Homo sapiens GPLD1, Phosphatidylinositol-glycan-specific phospholipase D

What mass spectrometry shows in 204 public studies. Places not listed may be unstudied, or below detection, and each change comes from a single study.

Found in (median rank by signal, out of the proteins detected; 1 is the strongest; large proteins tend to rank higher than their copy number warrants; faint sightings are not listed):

- intervertebral disc	rank 190 of 1400 (1 study)
- exhaled breath condensate	rank 85 of 270 (1 study)
- surgical drain fluid	rank 240 of 1700 (1 study)
- IVF culture medium	rank 56 of 88 (1 study)
- mural thrombus	rank 260 of 1700 (1 study)
- blood serum	rank 150 of 390 (24 studies, middle half 130 to 170)
- drain fluid	rank 290 of 1500 (1 study)
- blood plasma	rank 150 of 360 (59 studies, middle half 130 to 180)
- follicular fluid	rank 210 of 590 (2 studies, 130 to 280)
- synovial fluid	rank 170 of 400 (2 studies, 170 to 180)
- exhaled breath condensate (Homo sapiens with Mycobacterium tuberculosis)	rank 140 of 240 (1 study)
- carotid atherosclerotic plaque	rank 610 of 4400 (1 study)
- wound fluid	rank 260 of 750 (1 study)
- dermal interstitial fluid	rank 230 of 480 (1 study)
- intervertebral disc (Homo sapiens with Mycobacterium tuberculosis)	rank 410 of 1400 (1 study)
- infected red blood cells (Plasmodium falciparum with Homo sapiens)	rank 500 of 1900 (1 study)
- vitreous humor	rank 290 of 640 (1 study)
- aqueous humor	rank 510 of 1500 (2 studies, 300 to 710)
- sweat	rank 400 of 920 (2 studies, 390 to 410)
- cerebrospinal fluid	rank 520 of 1100 (12 studies, middle half 440 to 670)
- gingival crevicular fluid (Homo sapiens with microbial community)	rank 800 of 2500 (1 study)
- aortic valve	rank 1200 of 3800 (1 study)
- stratum corneum	rank 1100 of 3500 (1 study)
- amniotic fluid	rank 840 of 1700 (2 studies, 810 to 870)
- femoral artery	rank 1200 of 3600 (1 study)
- outer annulus fibrosus	rank 800 of 1500 (1 study)
- carotid artery	rank 1000 of 2200 (1 study)
- breast	rank 2100 of 7300 (1 study)
- bronchoalveolar lavage fluid	rank 1100 of 1800 (1 study)
- sonicate fluid	rank 1400 of 2700 (1 study)
- mitral valve	rank 1400 of 3000 (1 study)
- placenta	rank 1300 of 2500 (1 study)
- bile	rank 1200 of 2000 (2 studies, 1000 to 1400)
- thoracic aorta	rank 2300 of 6800 (1 study)
- skin	rank 1600 of 3100 (4 studies, 150 to 3400)
- cardiac microtissues	rank 1500 of 2800 (1 study)
- kidney	rank 1600 of 2900 (1 study)
- uterine fluid	rank 1600 of 2400 (1 study)
- blood	rank 2100 of 3400 (1 study)
- pleura	rank 2700 of 5500 (1 study)
- tear fluid	rank 2100 of 3100 (3 studies, 1300 to 2100)
- colon goblet cells	rank 3100 of 6800 (1 study)
- skeletal muscle	rank 2700 of 4900 (2 studies, 2000 to 3300)
- skull bone marrow	rank 2700 of 4300 (1 study)
- lung tumor	rank 3500 of 6800 (2 studies, 2400 to 4500)
- synovial membrane	rank 3800 of 7000 (1 study)
- liver	rank 3700 of 6600 (4 studies, 1800 to 5200)
- lung	rank 4700 of 9800 (2 studies, 4000 to 5400)
- head and neck squamous cell carcinoma tumor	rank 4600 of 9200 (1 study)
- right atrium	rank 3500 of 5200 (1 study)
- skull	rank 3500 of 5100 (1 study)
- liver metastasis	rank 4300 of 7000 (1 study)
- iPSC-derived dopaminergic neurons	rank 5100 of 8800 (1 study)
- iPSC-derived macrophages	rank 5300 of 9100 (1 study)

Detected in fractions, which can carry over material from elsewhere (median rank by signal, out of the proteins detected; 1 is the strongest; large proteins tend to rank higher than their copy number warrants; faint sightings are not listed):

- primary NK cells, extracellular vesicles	rank 78 of 1700 (1 study)
- blood plasma, depleted of abundant proteins	rank 110 of 710 (24 studies, middle half 94 to 130)
- blood serum, depleted of abundant proteins	rank 130 of 680 (10 studies, middle half 83 to 150)
- blood plasma, extracellular vesicles (Homo sapiens with Leishmania infantum)	rank 91 of 300 (1 study)
- blood plasma, extracellular vesicles	rank 250 of 1400 (4 studies, 140 to 290)
- cerebrospinal fluid, extracellular vesicles	rank 380 of 1300 (1 study)

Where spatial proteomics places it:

- nucleus (UniProt gives secreted)	iNeurons

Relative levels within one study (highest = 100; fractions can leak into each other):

- fractions of blood plasma: depleted of abundant proteins 100, whole 36, extracellular vesicles 33

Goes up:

- term vs second trimester gestation [extracellular vesicles isolated from human amniotic fluid]: 4.6x (n=6)
- severe calcific aortic stenosis vs non-stenotic controls [aortic valve tissue from human patients]: 2.9x (n=9)
- MIS-C fully recovered vs MIS-C acute stage [blood plasma of children]: 2.9x (n=8)
- 4 months after COVID-19 vs acute phase [serum from human adults depleted of abundant proteins]: 1.7x (n=16)
- subarachnoid hemorrhage vs control [cerebrospinal fluid from human patients]: 2.3x (n=4)
- non-peripartum cardiomyopathy vs healthy donors [left ventricular myocardium of adult women]: 2.1x (n=4)
- aneurysm tissue without thrombus vs control aorta [infrarenal abdominal aorta tissue from human adults]: 6.7x (n=5)
- 2 days after wounding vs 1 day after wounding [full-thickness skin biopsies from leg wounds of healthy older adults]: 2.5x (n=14)
- 7 days after wounding vs 1 day after wounding [full-thickness skin biopsies from leg wounds of healthy older adults]: 1.8x (n=14)
- abrocitinib 4 weeks vs before treatment, lesional skin [skin tape strips from adults with moderate-to-severe atopic dermatitis, abrocitinib arm]: 2.2x (n=11)
- CKD stage 3 vs healthy controls [urine of adult people]: quantified only in CKD stage 3 (n=6)
- reconditioning with whole blood vs decellularized [tissue-engineered human veins]: 2.7x (n=15)

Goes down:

- adrenocortical tumour vs normal adrenal tissue [adrenal gland tissue from children]: 1.9x (n=32)
- biliary atresia vs healthy controls [blood plasma of infants]: 1.6x (n=9)
- COVID-19 pneumonia vs healthy donors [Top14 abundant-protein-depleted blood plasma from adult humans]: 1.6x (n=10)
- MIS-C acute stage vs febrile viral infection [blood plasma of children]: 2.6x (n=16)
- dilated cardiomyopathy vs healthy controls [blood plasma of adult humans depleted of 14 abundant proteins]: 1.5x (n=25)
- rare dermatological genetic disease patients vs control patients [blood plasma from adult human patients with a rare dermatological genetic disease vs blood plasma from adult human control patients]: 2.2x (n=5)
- 30-day non-survivors vs survivors, baseline plasma in acute decompensation of cirrhosis [abundant-protein-depleted blood plasma from patients with acute decompensation of cirrhosis]: 2.3x (n=50)
- COVID-19 patients vs healthy controls [high-abundance-protein-depleted serum from adult humans]: 1.5x (n=7)
- 3 months postpartum vs third trimester of pregnancy [serum from mothers in a mother-infant cohort]: 2.5x (n=22)
- activated TB vs controls [serum extracellular vesicles from healthy adult volunteers in a TB risk study]: 1.6x (n=16)
- prevalent TB vs controls [serum extracellular vesicles from healthy adult volunteers in a TB risk study]: 1.7x (n=16)
- prevalent tuberculosis vs controls [extracellular vesicles isolated from human serum]: 1.7x (n=16)
- tuberculosis at diagnosis vs controls [extracellular vesicles isolated from human serum]: 1.6x (n=16)
- ARDS vs healthy controls [serum from human adults]: 3.2x (n=5)
- triple-negative breast tumor vs matched adjacent non-tumor tissue [surgically resected breast tissue from patients with triple-negative breast cancer]: 4.9x (n=9)
- leakage vs no leakage on postoperative day 4 [postoperative abdominal drain fluid of patients after gastrointestinal surgery, postoperative day 4]: 2.3x (n=8)
- Ngn2-induced neurons (18 days) vs hiPSCs [human hiPSC-derived Ngn2-induced neurons vs human hiPSCs]: 26x (n=2)

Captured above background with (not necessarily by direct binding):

- OxPAPC liposome pull-down vs PAPC liposome pull-down, CHAPS eluate [streptavidin-bead pull-downs from pooled human blood plasma]: 2.1x (n=3)
- OxPAPC liposome pull-down vs PAPC liposome pull-down, SDS eluate [streptavidin-bead pull-downs from pooled human blood plasma]: 2.8x (n=3)

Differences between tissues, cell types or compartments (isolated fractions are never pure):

- EV-rich SEC fraction vs bulk protein SEC fraction [Homo sapiens ascites]: 4.5x lower (n=12)
- immune-enriched vs tumor-enriched cellular neighborhood [archival FFPE triple-negative breast cancer tissue, laser-microdissected cellular neighborhoods]: 2.5x higher (n=4)
- extracellular vesicles vs input CSF [Homo sapiens cerebrospinal fluid]: 2.3x higher (n=2, technical repeats)